**Acinetobacter baumannii dnaE, DNA polymerase III subunit alpha**

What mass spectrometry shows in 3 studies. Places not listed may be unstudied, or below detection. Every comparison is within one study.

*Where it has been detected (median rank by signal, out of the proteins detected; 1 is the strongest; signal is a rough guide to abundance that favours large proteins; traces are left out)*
- cultured cells [no. 900 of 2000 (2 studies, 770 to 1000)]

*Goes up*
- surA skp degP triple knockout vs wild type, in membrane fractions of Acinetobacter baumannii AB5075 grown in LB: quantified only in triple knockout (n=3)
- lyophilized vs flash-frozen cell pellets before bead-beating, in cultured Acinetobacter baumannii multi-drug resistant environmental strain AB472 cells grown in LB broth: quantified only in Lyophilized (n=5)